Title: ADF7 – Actin depolymerizing factor 7, Gossypium hirsutum

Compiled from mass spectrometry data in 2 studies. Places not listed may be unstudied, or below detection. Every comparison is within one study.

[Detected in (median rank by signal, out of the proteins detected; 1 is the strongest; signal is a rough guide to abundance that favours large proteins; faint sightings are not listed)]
* pollen — no. 270 of 810 (1 study)
* mature pollen — no. 720 of 4400 (1 study)
* pollen, binucleate microspore stage — no. 2000 of 4500 (1 study)